PI 20:4_20:4

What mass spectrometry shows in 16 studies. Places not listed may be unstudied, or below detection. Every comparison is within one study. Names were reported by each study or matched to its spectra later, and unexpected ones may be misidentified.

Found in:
iPSC-derived microglia (Homo sapiens); 2 studies
basal ganglia (Mus musculus); 2 studies
cerebellum (Mus musculus); 2 studies
cerebral cortex (Mus musculus); 2 studies
hippocampus (Mus musculus); 2 studies
hypothalamus (Mus musculus); 2 studies
medulla (Mus musculus); 2 studies
midbrain (Mus musculus); 2 studies
olfactory bulb (Mus musculus); 2 studies
pons (Mus musculus); 2 studies
thalamus (Mus musculus); 2 studies
liver (Mus musculus); 2 studies
Abram cells (Canis lupus familiaris); 1 study
CMT12 cells (Canis lupus familiaris); 1 study
CMT27 cells (Canis lupus familiaris); 1 study
DH82 cells (Canis lupus familiaris); 1 study
Den-HSA cells (Canis lupus familiaris); 1 study
OS24 cells (Canis lupus familiaris); 1 study
Tyler1 cells (Canis lupus familiaris); 1 study
skeletal muscle (Danio rerio); 1 study
aortic valve (Homo sapiens); 1 study
U2OS cells (Homo sapiens); 1 study
MIA PaCa-2 cells (Homo sapiens); 1 study
HAP1 cells (Homo sapiens); 1 study
HEK293 cells (Homo sapiens); 1 study
dorsolateral prefrontal cortex (Homo sapiens); 1 study
liver tumor (Mus musculus); 1 study
brain (Mus musculus); 1 study
microglia (Mus musculus); 1 study
bone marrow-derived macrophages (Mus musculus); 1 study
cortex (Mus musculus); 1 study

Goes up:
human iPSC-derived microglia-like cells (iMG); GBA1 knockout vs wild type: 1.6x (n=3)
FACS-sorted microglia from brains of mice; APP knock-in vs no APP knock-in, wild-type Gpr34, 8 months old: 1.6x (n=10)

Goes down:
bone marrow-derived macrophages from mice; LPS plus IFNγ vs untreated: 33x (n=4)

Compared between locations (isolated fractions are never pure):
Mus musculus; cerebellum vs cerebral cortex, both 16 weeks old: 2.2x lower (n=16)
brain regions of 92-week-old wild-type C57BL/6N mice; cerebellum vs cerebral cortex: 1.6x lower (n=16)